Title: Bacteroides thetaiotaomicron SusD homolog (BT_2033)

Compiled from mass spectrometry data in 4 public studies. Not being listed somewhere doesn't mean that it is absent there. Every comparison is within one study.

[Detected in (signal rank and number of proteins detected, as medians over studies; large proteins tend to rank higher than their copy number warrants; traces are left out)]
* cultured cells	no. 580 of 1900 (2 studies, 570 to 590)
* cultured cells (Bacteroides thetaiotaomicron with Agathobacter rectalis)	no. 690 of 2000 (1 study)

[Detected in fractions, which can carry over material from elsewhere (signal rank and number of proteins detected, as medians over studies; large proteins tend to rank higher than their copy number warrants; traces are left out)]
* cultured cells, membranes	no. 560 of 3200 (1 study)

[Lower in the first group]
* total membrane fraction of Bacteroides thetaiotaomicron VPI-5482 cultured anaerobically in rich medium; bamH deletion vs wild type: 2.6x (n=3)
* whole cells of Bacteroides thetaiotaomicron VPI-5482; rokA deletion in ppGpp0 background vs ppGpp0 alone: quantified only in ppGpp0 (n=6)